# Plasmodium berghei PBANKA_0709100 (60S ribosomal protein L22, putative)

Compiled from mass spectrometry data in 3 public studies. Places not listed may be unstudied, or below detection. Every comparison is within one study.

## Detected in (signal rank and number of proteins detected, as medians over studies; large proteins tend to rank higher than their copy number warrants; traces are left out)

• zygotes [no. 430 of 1200 (1 study)]
• schizonts [no. 760 of 1800 (1 study)]

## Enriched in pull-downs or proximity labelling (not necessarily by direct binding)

• anti-RFP pull-downs from Plasmodium berghei ANKA schizonts | mCherry-PP1c pull-down vs wild-type control pull-down | 2.4-fold (n=5)